# Arabidopsis thaliana RPL23AB – Large ribosomal subunit protein uL23y

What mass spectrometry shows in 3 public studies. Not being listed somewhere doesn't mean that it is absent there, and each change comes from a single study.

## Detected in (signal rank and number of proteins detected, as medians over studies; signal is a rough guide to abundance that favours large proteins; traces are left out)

* embryo [#57 of 1900 (1 study)]

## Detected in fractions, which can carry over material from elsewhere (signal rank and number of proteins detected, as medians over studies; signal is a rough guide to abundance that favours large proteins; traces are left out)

* cultured cells, clathrin-coated vesicles [#200 of 3400 (1 study)]
* leaf, ammonium sulfate fraction [#380 of 1300 (1 study)]